== bca-2 – Carbonic anhydrase, Caenorhabditis elegans [D3NQA9] ==

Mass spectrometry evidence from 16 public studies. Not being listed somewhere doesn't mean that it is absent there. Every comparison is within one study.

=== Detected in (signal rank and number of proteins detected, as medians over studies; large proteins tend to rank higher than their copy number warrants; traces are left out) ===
- young adult | rank 1600 of 4900 (1 study)
- dauer larva | rank 1600 of 3100 (1 study)
- whole body | rank 2200 of 5100 (4 studies, 1700 to 2900)
- larva | rank 1900 of 3300 (1 study)
- whole organism | rank 2600 of 4800 (4 studies, 1600 to 3100)
- whole animal | rank 2900 of 4700 (4 studies, 1400 to 3200)

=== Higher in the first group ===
- added Sip1 vs no added chaperone — soluble fraction of lysate from non-synchronized hsp-17 deletion Caenorhabditis elegans heated at 37 °C — 1.7× (n=4)
- added Sip1 vs no added chaperone — insoluble fraction of lysate from non-synchronized hsp-17 deletion Caenorhabditis elegans heated at 37 °C — 4.9× (n=4)
- day 5 vs day 1 of adulthood, wild type — whole adult C. elegans worms — 1.6× (n=4)

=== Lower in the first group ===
- day 6 vs day 0, wild type — insoluble protein aggregates from Caenorhabditis elegans — 1.8× (n=3)